Title: CHLRE_02g086600v5 (Uncharacterized protein), Chlamydomonas reinhardtii

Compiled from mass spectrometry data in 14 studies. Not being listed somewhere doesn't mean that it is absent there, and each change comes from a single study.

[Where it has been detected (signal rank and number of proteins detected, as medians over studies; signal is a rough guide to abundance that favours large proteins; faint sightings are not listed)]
- cultured cells: rank 1300 of 2800 (14 studies, middle half 1000 to 1800)

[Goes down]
- very low CO2 (24 h) vs high CO2, in wild type [Chlamydomonas reinhardtii CC-4349 cells grown photoautotrophically]: 1.8-fold (n=6)

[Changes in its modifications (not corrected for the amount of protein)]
- S418 phosphorylation (CHLRE_02g086600v5): high light for 24 h vs normal light [Chlamydomonas reinhardtii cells grown photoautotrophically in TP medium (strains CC-124, CC-125 and CC-4375 IFT46::YFP)]: 2.5-fold lower (n=12)